**grass – Serine protease grass in Drosophila melanogaster**

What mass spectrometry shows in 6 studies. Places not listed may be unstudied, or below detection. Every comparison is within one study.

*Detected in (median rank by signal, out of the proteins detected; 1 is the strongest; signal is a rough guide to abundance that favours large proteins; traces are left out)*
- head [no. 2500 of 5300 (3 studies, 1900 to 3200)]
- prepupa [no. 3700 of 6900 (1 study)]

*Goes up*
- Lsp2 knockdown vs control — Drosophila melanogaster prepupae — 2.7× (n=6)

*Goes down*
- POLγ exonuclease-deficient mtDNA mutator vs tamas wild-type control — fat body of third instar Drosophila melanogaster larvae — 2.5× (n=4)

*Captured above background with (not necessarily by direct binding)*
- Golgi Mgat2-TurboID vs cytosolic V5-TurboID — biotinylated proteins pulled down from larval hemolymph of Drosophila melanogaster expressing a biotin ligase in the fat body — quantified only in Golgi Mgat2-TurboID (n=3)